Title: Proteome of human vastus lateralis muscle in trained young men before limb immobilization (rows 1–252 of 1513)

Needle biopsies were taken from the vastus lateralis, a thigh muscle, of healthy young men. The samples were collected before a period of knee-brace immobilization, after four weeks of standardised exercise training and a week of controlled diet. Proteins were digested and quantified by data-independent (SWATH) mass spectrometry.

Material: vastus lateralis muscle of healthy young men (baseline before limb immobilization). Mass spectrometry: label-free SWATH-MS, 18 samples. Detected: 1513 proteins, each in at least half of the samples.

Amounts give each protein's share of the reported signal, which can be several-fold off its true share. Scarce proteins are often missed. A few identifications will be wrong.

{"rank": 1, "gene": "ACTA1", "abundance (ppm)": 170000}
{"rank": 2, "gene": "MYH7", "abundance (ppm)": 84000}
{"rank": 3, "gene": "MYH2", "abundance (ppm)": 59000}
{"rank": 4, "gene": "MB", "abundance (ppm)": 52000}
{"rank": 5, "gene": "CKM", "abundance (ppm)": 49000}
{"rank": 6, "gene": "MYL1", "abundance (ppm)": 42000}
{"rank": 7, "gene": "HBB", "abundance (ppm)": 41000}
{"rank": 8, "gene": "HBA1", "abundance (ppm)": 34000}
{"rank": 9, "gene": "ALDOA", "abundance (ppm)": 20000}
{"rank": 10, "gene": "MYL11", "abundance (ppm)": 20000}
{"rank": 11, "gene": "MYL3", "abundance (ppm)": 19000}
{"rank": 12, "gene": "ACTN2", "abundance (ppm)": 18000}
{"rank": 13, "gene": "ALB", "abundance (ppm)": 18000}
{"rank": 14, "gene": "GAPDH", "abundance (ppm)": 17000}
{"rank": 15, "gene": "TPM2", "abundance (ppm)": 15000}
{"rank": 16, "gene": "PYGM", "abundance (ppm)": 15000}
{"rank": 17, "gene": "MYL2", "abundance (ppm)": 13000}
{"rank": 18, "gene": "ENO3", "abundance (ppm)": 11000}
{"rank": 19, "gene": "MYBPC1", "abundance (ppm)": 10000}
{"rank": 20, "gene": "FHL1", "abundance (ppm)": 10000}
{"rank": 21, "gene": "CA3", "abundance (ppm)": 8700}
{"rank": 22, "gene": "TTN", "abundance (ppm)": 8600}
{"rank": 23, "gene": "PKM", "abundance (ppm)": 7000}
{"rank": 24, "gene": "TPM1", "abundance (ppm)": 6800}
{"rank": 25, "gene": "FLNC", "abundance (ppm)": 6200}
{"rank": 26, "gene": "NEB", "abundance (ppm)": 5700}
{"rank": 27, "gene": "ATP5F1B", "abundance (ppm)": 5500}
{"rank": 28, "gene": "TPM3", "abundance (ppm)": 5300}
{"rank": 29, "gene": "MYOM2", "abundance (ppm)": 5300}
{"rank": 30, "gene": "MYH1", "abundance (ppm)": 4600}
{"rank": 31, "gene": "ATP5F1A", "abundance (ppm)": 4500}
{"rank": 32, "gene": "ATP2A1", "abundance (ppm)": 4500}
{"rank": 33, "gene": "TNNI1", "abundance (ppm)": 4100}
{"rank": 34, "gene": "DES", "abundance (ppm)": 4000}
{"rank": 35, "gene": "SLC25A4", "abundance (ppm)": 4000}
{"rank": 36, "gene": "CASQ1", "abundance (ppm)": 4000}
{"rank": 37, "gene": "PGK1", "abundance (ppm)": 3800}
{"rank": 38, "gene": "TNNC2", "abundance (ppm)": 3600}
{"rank": 39, "gene": "LDB3", "abundance (ppm)": 3600}
{"rank": 40, "gene": "ACTB", "abundance (ppm)": 3400}
{"rank": 41, "gene": "TNNI2", "abundance (ppm)": 3200}
{"rank": 42, "gene": "CKMT2", "abundance (ppm)": 3200}
{"rank": 43, "gene": "TNNT1", "abundance (ppm)": 3200}
{"rank": 44, "gene": "TPM4", "abundance (ppm)": 3100}
{"rank": 45, "gene": "LDHA", "abundance (ppm)": 3100}
{"rank": 46, "gene": "MYOM1", "abundance (ppm)": 3100}
{"rank": 47, "gene": "PGAM2", "abundance (ppm)": 2500}
{"rank": 48, "gene": "MDH2", "abundance (ppm)": 2400}
{"rank": 49, "gene": "TNNC1", "abundance (ppm)": 2400}
{"rank": 50, "gene": "HSPB1", "abundance (ppm)": 2400}
{"rank": 51, "gene": "TNNT3", "abundance (ppm)": 2300}
{"rank": 52, "gene": "AK1", "abundance (ppm)": 2300}
{"rank": 53, "gene": "PGM1", "abundance (ppm)": 2300}
{"rank": 54, "gene": "TPI1", "abundance (ppm)": 2300}
{"rank": 55, "gene": "ATP2A2", "abundance (ppm)": 2300}
{"rank": 56, "gene": "IDH2", "abundance (ppm)": 2300}
{"rank": 57, "gene": "MYBPC2", "abundance (ppm)": 2200}
{"rank": 58, "gene": "MDH1", "abundance (ppm)": 2100}
{"rank": 59, "gene": "KLHL41", "abundance (ppm)": 2100}
{"rank": 60, "gene": "MYOZ1", "abundance (ppm)": 1900}
{"rank": 61, "gene": "ACTN3", "abundance (ppm)": 1900}
{"rank": 62, "gene": "AGL", "abundance (ppm)": 1800}
{"rank": 63, "gene": "PDLIM5", "abundance (ppm)": 1800}
{"rank": 64, "gene": "PFKM", "abundance (ppm)": 1700}
{"rank": 65, "gene": "GOT1", "abundance (ppm)": 1700}
{"rank": 66, "gene": "ACO2", "abundance (ppm)": 1700}
{"rank": 67, "gene": "ENO1", "abundance (ppm)": 1500}
{"rank": 68, "gene": "HSPA8", "abundance (ppm)": 1400}
{"rank": 69, "gene": "EEF1A2", "abundance (ppm)": 1400}
{"rank": 70, "gene": "GPI", "abundance (ppm)": 1400}
{"rank": 71, "gene": "P4HB", "abundance (ppm)": 1400}
{"rank": 72, "gene": "MYOT", "abundance (ppm)": 1300}
{"rank": 73, "gene": "HADHA", "abundance (ppm)": 1300}
{"rank": 74, "gene": "PLEC", "abundance (ppm)": 1200}
{"rank": 75, "gene": "ACADVL", "abundance (ppm)": 1200}
{"rank": 76, "gene": "ACTG1", "abundance (ppm)": 1100}
{"rank": 77, "gene": "UQCRC1", "abundance (ppm)": 1100}
{"rank": 78, "gene": "PRDX2", "abundance (ppm)": 1100}
{"rank": 79, "gene": "MYH8", "abundance (ppm)": 1100}
{"rank": 80, "gene": "CRYAB", "abundance (ppm)": 1000}
{"rank": 81, "gene": "HSPA1B", "abundance (ppm)": 1000}
{"rank": 82, "gene": "PRDX6", "abundance (ppm)": 1000}
{"rank": 83, "gene": "MYL6B", "abundance (ppm)": 960}
{"rank": 84, "gene": "PEBP1", "abundance (ppm)": 930}
{"rank": 85, "gene": "ACAT1", "abundance (ppm)": 930}
{"rank": 86, "gene": "NNT", "abundance (ppm)": 910}
{"rank": 87, "gene": "PARK7", "abundance (ppm)": 870}
{"rank": 88, "gene": "MT-CO2", "abundance (ppm)": 850}
{"rank": 89, "gene": "MYOM3", "abundance (ppm)": 840}
{"rank": 90, "gene": "FABP3", "abundance (ppm)": 770}
{"rank": 91, "gene": "OBSCN", "abundance (ppm)": 750}
{"rank": 92, "gene": "VDAC1", "abundance (ppm)": 750}
{"rank": 93, "gene": "ANXA6", "abundance (ppm)": 750}
{"rank": 94, "gene": "SRL", "abundance (ppm)": 730}
{"rank": 95, "gene": "YWHAG", "abundance (ppm)": 720}
{"rank": 96, "gene": "GPD1", "abundance (ppm)": 710}
{"rank": 97, "gene": "UQCRC2", "abundance (ppm)": 700}
{"rank": 98, "gene": "TRIM72", "abundance (ppm)": 690}
{"rank": 99, "gene": "PDLIM3", "abundance (ppm)": 680}
{"rank": 100, "gene": "NDUFS1", "abundance (ppm)": 670}
{"rank": 101, "gene": "CS", "abundance (ppm)": 660}
{"rank": 102, "gene": "HADHB", "abundance (ppm)": 620}
{"rank": 103, "gene": "HBD", "abundance (ppm)": 620}
{"rank": 104, "gene": "SLC25A12", "abundance (ppm)": 620}
{"rank": 105, "gene": "COX4I1", "abundance (ppm)": 590}
{"rank": 106, "gene": "ACSL1", "abundance (ppm)": 580}
{"rank": 107, "gene": "COX5B", "abundance (ppm)": 560}
{"rank": 108, "gene": "AIFM1", "abundance (ppm)": 550}
{"rank": 109, "gene": "COL6A3", "abundance (ppm)": 550}
{"rank": 110, "gene": "RYR1", "abundance (ppm)": 540}
{"rank": 111, "gene": "PRDX1", "abundance (ppm)": 540}
{"rank": 112, "gene": "PDHB", "abundance (ppm)": 530}
{"rank": 113, "gene": "AMPD1", "abundance (ppm)": 530}
{"rank": 114, "gene": "HSPB6", "abundance (ppm)": 520}
{"rank": 115, "gene": "EEF2", "abundance (ppm)": 510}
{"rank": 116, "gene": "ATP5F1C", "abundance (ppm)": 510}
{"rank": 117, "gene": "ATP5PO", "abundance (ppm)": 510}
{"rank": 118, "gene": "SLC25A3", "abundance (ppm)": 510}
{"rank": 119, "gene": "CSRP3", "abundance (ppm)": 500}
{"rank": 120, "gene": "SYNM", "abundance (ppm)": 490}
{"rank": 121, "gene": "OGDH", "abundance (ppm)": 490}
{"rank": 122, "gene": "UGP2", "abundance (ppm)": 490}
{"rank": 123, "gene": "CALD1", "abundance (ppm)": 490}
{"rank": 124, "gene": "HUWE1", "abundance (ppm)": 480}
{"rank": 125, "gene": "PDHA1", "abundance (ppm)": 480}
{"rank": 126, "gene": "H2BC14", "abundance (ppm)": 480}
{"rank": 127, "gene": "VDAC2", "abundance (ppm)": 470}
{"rank": 128, "gene": "NPEPPS", "abundance (ppm)": 470}
{"rank": 129, "gene": "TF", "abundance (ppm)": 470}
{"rank": 130, "gene": "FBP2", "abundance (ppm)": 470}
{"rank": 131, "gene": "TUBB4B", "abundance (ppm)": 460}
{"rank": 132, "gene": "PRDX3", "abundance (ppm)": 450}
{"rank": 133, "gene": "AKR1B1", "abundance (ppm)": 440}
{"rank": 134, "gene": "H4C1", "abundance (ppm)": 440}
{"rank": 135, "gene": "CYCS", "abundance (ppm)": 440}
{"rank": 136, "gene": "ATP5PD", "abundance (ppm)": 440}
{"rank": 137, "gene": "BIN1", "abundance (ppm)": 430}
{"rank": 138, "gene": "TPD52L2", "abundance (ppm)": 430}
{"rank": 139, "gene": "LDHB", "abundance (ppm)": 430}
{"rank": 140, "gene": "CFL2", "abundance (ppm)": 420}
{"rank": 141, "gene": "LGALS1", "abundance (ppm)": 420}
{"rank": 142, "gene": "IMMT", "abundance (ppm)": 420}
{"rank": 143, "gene": "DLAT", "abundance (ppm)": 420}
{"rank": 144, "gene": "CA1", "abundance (ppm)": 410}
{"rank": 145, "gene": "HSPG2", "abundance (ppm)": 410}
{"rank": 146, "gene": "HSPD1", "abundance (ppm)": 410}
{"rank": 147, "gene": "TUBA4A", "abundance (ppm)": 410}
{"rank": 148, "gene": "AHNAK", "abundance (ppm)": 410}
{"rank": 149, "gene": "H2BC26", "abundance (ppm)": 410}
{"rank": 150, "gene": "RPS27A", "abundance (ppm)": 400}
{"rank": 151, "gene": "HSP90AB1", "abundance (ppm)": 400}
{"rank": 152, "gene": "PADI2", "abundance (ppm)": 390}
{"rank": 153, "gene": "SDHA", "abundance (ppm)": 390}
{"rank": 154, "gene": "DMD", "abundance (ppm)": 380}
{"rank": 155, "gene": "SUCLA2", "abundance (ppm)": 380}
{"rank": 156, "gene": "VCL", "abundance (ppm)": 380}
{"rank": 157, "gene": "LMCD1", "abundance (ppm)": 360}
{"rank": 158, "gene": "DECR1", "abundance (ppm)": 350}
{"rank": 159, "gene": "P0DOX5", "abundance (ppm)": 350}
{"rank": 160, "gene": "HSPB7", "abundance (ppm)": 350}
{"rank": 161, "gene": "SYNPO2", "abundance (ppm)": 340}
{"rank": 162, "gene": "DLD", "abundance (ppm)": 340}
{"rank": 163, "gene": "GSTM2", "abundance (ppm)": 340}
{"rank": 164, "gene": "CYB5R1", "abundance (ppm)": 330}
{"rank": 165, "gene": "VIM", "abundance (ppm)": 310}
{"rank": 166, "gene": "TCAP", "abundance (ppm)": 310}
{"rank": 167, "gene": "ANKRD2", "abundance (ppm)": 310}
{"rank": 168, "gene": "ECH1", "abundance (ppm)": 310}
{"rank": 169, "gene": "VDAC3", "abundance (ppm)": 310}
{"rank": 170, "gene": "GYS1", "abundance (ppm)": 310}
{"rank": 171, "gene": "DLST", "abundance (ppm)": 300}
{"rank": 172, "gene": "NACA", "abundance (ppm)": 300}
{"rank": 173, "gene": "ACYP2", "abundance (ppm)": 300}
{"rank": 174, "gene": "FH", "abundance (ppm)": 290}
{"rank": 175, "gene": "IGHG4", "abundance (ppm)": 290}
{"rank": 176, "gene": "APOBEC2", "abundance (ppm)": 280}
{"rank": 177, "gene": "LMNA", "abundance (ppm)": 280}
{"rank": 178, "gene": "NDUFV1", "abundance (ppm)": 280}
{"rank": 179, "gene": "TUFM", "abundance (ppm)": 280}
{"rank": 180, "gene": "SOD1", "abundance (ppm)": 280}
{"rank": 181, "gene": "CASQ2", "abundance (ppm)": 270}
{"rank": 182, "gene": "DYSF", "abundance (ppm)": 270}
{"rank": 183, "gene": "UQCRFS1", "abundance (ppm)": 270}
{"rank": 184, "gene": "H2AJ", "abundance (ppm)": 270}
{"rank": 185, "gene": "UBA52", "abundance (ppm)": 270}
{"rank": 186, "gene": "SMYD1", "abundance (ppm)": 270}
{"rank": 187, "gene": "YWHAE", "abundance (ppm)": 260}
{"rank": 188, "gene": "PYGB", "abundance (ppm)": 260}
{"rank": 189, "gene": "PSMC3", "abundance (ppm)": 260}
{"rank": 190, "gene": "HK1", "abundance (ppm)": 260}
{"rank": 191, "gene": "ECHS1", "abundance (ppm)": 260}
{"rank": 192, "gene": "ACADM", "abundance (ppm)": 260}
{"rank": 193, "gene": "ACTN4", "abundance (ppm)": 260}
{"rank": 194, "gene": "PLIN4", "abundance (ppm)": 250}
{"rank": 195, "gene": "ETFA", "abundance (ppm)": 250}
{"rank": 196, "gene": "HSPA9", "abundance (ppm)": 250}
{"rank": 197, "gene": "APOA1", "abundance (ppm)": 250}
{"rank": 198, "gene": "CA2", "abundance (ppm)": 250}
{"rank": 199, "gene": "CRAT", "abundance (ppm)": 250}
{"rank": 200, "gene": "COX6C", "abundance (ppm)": 240}
{"rank": 201, "gene": "HSP90AA1", "abundance (ppm)": 240}
{"rank": 202, "gene": "UFD1", "abundance (ppm)": 240}
{"rank": 203, "gene": "COQ8A", "abundance (ppm)": 230}
{"rank": 204, "gene": "KLHL40", "abundance (ppm)": 230}
{"rank": 205, "gene": "XIRP1", "abundance (ppm)": 230}
{"rank": 206, "gene": "ADSS1", "abundance (ppm)": 230}
{"rank": 207, "gene": "NDUFA9", "abundance (ppm)": 230}
{"rank": 208, "gene": "CYC1", "abundance (ppm)": 220}
{"rank": 209, "gene": "CTNNA1", "abundance (ppm)": 220}
{"rank": 210, "gene": "TMOD4", "abundance (ppm)": 220}
{"rank": 211, "gene": "SDHB", "abundance (ppm)": 220}
{"rank": 212, "gene": "GLO1", "abundance (ppm)": 220}
{"rank": 213, "gene": "ACADS", "abundance (ppm)": 220}
{"rank": 214, "gene": "DYNC1H1", "abundance (ppm)": 210}
{"rank": 215, "gene": "ETFB", "abundance (ppm)": 210}
{"rank": 216, "gene": "GSTP1", "abundance (ppm)": 210}
{"rank": 217, "gene": "PDLIM7", "abundance (ppm)": 210}
{"rank": 218, "gene": "PFN1", "abundance (ppm)": 210}
{"rank": 219, "gene": "CAPZB", "abundance (ppm)": 200}
{"rank": 220, "gene": "IGHG3", "abundance (ppm)": 200}
{"rank": 221, "gene": "HSPA2", "abundance (ppm)": 200}
{"rank": 222, "gene": "VCP", "abundance (ppm)": 200}
{"rank": 223, "gene": "FHL3", "abundance (ppm)": 200}
{"rank": 224, "gene": "PHB1", "abundance (ppm)": 200}
{"rank": 225, "gene": "COX6B1", "abundance (ppm)": 200}
{"rank": 226, "gene": "HSPE1", "abundance (ppm)": 200}
{"rank": 227, "gene": "HADH", "abundance (ppm)": 190}
{"rank": 228, "gene": "ATP5MF", "abundance (ppm)": 190}
{"rank": 229, "gene": "LUM", "abundance (ppm)": 190}
{"rank": 230, "gene": "COX5A", "abundance (ppm)": 190}
{"rank": 231, "gene": "ATP5MG", "abundance (ppm)": 190}
{"rank": 232, "gene": "NIPSNAP2", "abundance (ppm)": 190}
{"rank": 233, "gene": "NDUFA4", "abundance (ppm)": 190}
{"rank": 234, "gene": "EEF1A1P5", "abundance (ppm)": 190}
{"rank": 235, "gene": "C3", "abundance (ppm)": 190}
{"rank": 236, "gene": "PRDX5", "abundance (ppm)": 190}
{"rank": 237, "gene": "H3-3A", "abundance (ppm)": 180}
{"rank": 238, "gene": "NRAP", "abundance (ppm)": 180}
{"rank": 239, "gene": "RTN2", "abundance (ppm)": 180}
{"rank": 240, "gene": "NDUFV2", "abundance (ppm)": 180}
{"rank": 241, "gene": "SPTB", "abundance (ppm)": 180}
{"rank": 242, "gene": "ALDH1A1", "abundance (ppm)": 180}
{"rank": 243, "gene": "GPD1L", "abundance (ppm)": 180}
{"rank": 244, "gene": "FBN1", "abundance (ppm)": 180}
{"rank": 245, "gene": "ACTC1", "abundance (ppm)": 170}
{"rank": 246, "gene": "UBA1", "abundance (ppm)": 170}
{"rank": 247, "gene": "CALM3", "abundance (ppm)": 170}
{"rank": 248, "gene": "SELENBP1", "abundance (ppm)": 170}
{"rank": 249, "gene": "ACAA2", "abundance (ppm)": 170}
{"rank": 250, "gene": "ATP1A2", "abundance (ppm)": 170}
{"rank": 251, "gene": "PHB2", "abundance (ppm)": 170}
{"rank": 252, "gene": "ATP5F1D", "abundance (ppm)": 170}

Sarcomeric proteins such as skeletal actin, slow and fast myosin heavy chains and myosin light chains lead the list together with myoglobin and creatine kinase, with glycolytic enzymes also prominent. Both slow (MYH7, TNNI1) and fast (MYH2, TNNI2) fibre isoforms are present, as expected for the mixed fibre types of this muscle. Haemoglobin and albumin come from blood trapped in the biopsy.